C3H1-type domain-containing protein (rbm-26), Caenorhabditis elegans

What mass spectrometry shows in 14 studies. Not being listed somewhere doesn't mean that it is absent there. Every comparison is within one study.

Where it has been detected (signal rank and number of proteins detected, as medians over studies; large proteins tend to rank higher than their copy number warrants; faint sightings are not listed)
  gonad  rank 910 of 2500 (1 study)
  young adult  rank 1100 of 3000 (2 studies, 610 to 1700)
  whole animal  rank 1800 of 5000 (3 studies, 1800 to 2100)
  whole organism  rank 1900 of 4500 (5 studies, 520 to 3000)
  whole body  rank 1800 of 3500 (2 studies, 1300 to 2400)

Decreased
  added Sip1 vs no added chaperone [insoluble fraction of lysate from non-synchronized hsp-17 deletion Caenorhabditis elegans heated at 37 °C]: 2.7-fold (n=4)

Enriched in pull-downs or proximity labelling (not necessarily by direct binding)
  UFD-3 TurboID pull-down vs no TurboID control [streptavidin pull-downs from Caenorhabditis elegans worms]: quantified only in UFD-3 TurboID (n=3)
  UV-crosslinked vs non-crosslinked oligo(dT) capture, wild type [oligo(dT) pull-downs from young adult wild-type Caenorhabditis elegans worms]: 21-fold (n=2)
  UV-crosslinked vs non-crosslinked oligo(dT) capture, vhl-1(ok161) mutant [oligo(dT) pull-downs from young adult vhl-1(ok161) mutant Caenorhabditis elegans worms]: 11-fold (n=2)

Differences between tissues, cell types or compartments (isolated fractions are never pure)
  gonad vs intestine, single-worm tissue [Caenorhabditis elegans]: 20-fold higher (n=6)
  gonad vs intestine [Caenorhabditis elegans]: 8.1-fold higher (n=3)